## ywoC Uncharacterized isochorismatase family protein YwoC in Bacillus subtilis [P94573]

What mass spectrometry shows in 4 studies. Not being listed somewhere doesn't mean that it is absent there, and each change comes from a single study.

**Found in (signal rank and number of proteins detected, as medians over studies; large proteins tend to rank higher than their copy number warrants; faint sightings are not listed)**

- spores [rank 400 of 1300 (1 study)]
- spores and germinating cells [rank 540 of 1500 (1 study)]
- cultured cells [rank 850 of 1500 (2 studies, 570 to 1100)]